Title: Mus musculus Atp6v0a4 (V-type proton ATPase 116 kDa subunit a 4) [Q920R6]

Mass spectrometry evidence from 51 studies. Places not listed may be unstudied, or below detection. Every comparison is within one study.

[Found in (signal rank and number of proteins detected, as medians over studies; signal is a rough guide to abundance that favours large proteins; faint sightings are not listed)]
kidney tubules — rank 330 of 6100 (2 studies, 300 to 350)
kidney — rank 520 of 5100 (27 studies, middle half 420 to 650)
kidney cortex — rank 500 of 1700 (2 studies, 440 to 580)
glomerulus — rank 1000 of 4100 (4 studies, 470 to 1600)
kidney (Mus musculus with Mouse kidney parvovirus) — rank 860 of 2100 (1 study)
blastocyst — rank 1300 of 4200 (3 studies, 1200 to 2700)
abscess interface (Mus musculus with Staphylococcus aureus) — rank 1000 of 2200 (1 study)
paw skin — rank 2200 of 6900 (2 studies, 2200 to 2300)
sperm — rank 2000 of 4700 (2 studies, 1800 to 2100)
kidney glomerulus — rank 2900 of 8800 (1 study)
glomeruli — rank 3500 of 9700 (1 study)

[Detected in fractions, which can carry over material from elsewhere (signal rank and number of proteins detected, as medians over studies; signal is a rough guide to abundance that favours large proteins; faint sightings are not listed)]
kidney, integral membranes — rank 47 of 1700 (1 study)
kidney, extracted fraction — rank 160 of 2300 (1 study)
kidney tubular epithelial cells, mitochondria — rank 400 of 1400 (1 study)
lung, nuclear extract — rank 1600 of 7400 (1 study)
kidney, nuclear extract — rank 1700 of 7200 (1 study)

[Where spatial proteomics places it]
lysosome (UniProt gives apical cell membrane and basolateral cell membrane) — E14TG2a cells

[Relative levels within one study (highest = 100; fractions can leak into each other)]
kidney 100, brain 12, liver 10
kidney 100, spleen 1
blastocyst 100, morula 91, 8-cell embryo 51, late 1-cell embryo 38, down to 4-cell embryo 26
kidney 100, liver 16, brain 13
kidney 100, stomach 7
paw skin 100

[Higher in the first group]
blastocyst vs full-grown oocyte — blastocysts from C57BL/6J female x PWK/PhJ male mice, cultured in vitro from 8-cell embryos vs full-grown oocytes of C57BL/6J female mice — 8.9x (n=2)
mTOR inhibitor (5 days) vs normal E4.5 — single pre-implantation mouse embryos — 2x (n=4)
Foxn1 overexpression vs GFP control, both in normoxia — cultured mouse keratinocytes co-cultured with dermal fibroblasts — 6.8x
4 weeks vs 1 week of age — kidney of C57BL/6J mice — 2.8x (n=10)
morula vs 8-cell embryo — mouse oocytes and preimplantation embryos — 1.7x (n=3)

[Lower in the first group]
FOXO inhibitor vs none, both under mTOR inhibitor for 2 days — single pre-implantation mouse embryos — 2.2x (n=5)
FOXO inhibitor vs none, both under mTOR inhibitor for 5 days — single pre-implantation mouse embryos — 2.6x (n=4)
unilateral ureteral obstruction vs sham operation — kidney of adult mice — 8x (n=5)
liver-specific Uox knockout vs control — kidney of mice with hepatocyte-specific Uox deletion and control mice — 1.5x (n=6)

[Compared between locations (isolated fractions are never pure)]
abscess interface vs cortex, 10 days post infection — Mus musculus — quantified only in Cortex 10 dpi (n=2)
kidney vs brain — Mus musculus — 8.4x higher (n=2)
kidney vs brain — Mus musculus — 7.5x higher (n=2)
kidney vs liver, ZT10 — Mus musculus nuclear extract — 7.3x higher (n=3)
abscess vs cortex, 4 days post infection — Mus musculus — 9.3x lower (n=3)
abscess vs cortex, 10 days post infection — Mus musculus — quantified only in Cortex 10 dpi (n=2)
lung vs kidney — Mus musculus — quantified only in kidney (n=3)
lung vs liver, ZT7 — Mus musculus nuclear extract — 2.8x lower (n=3)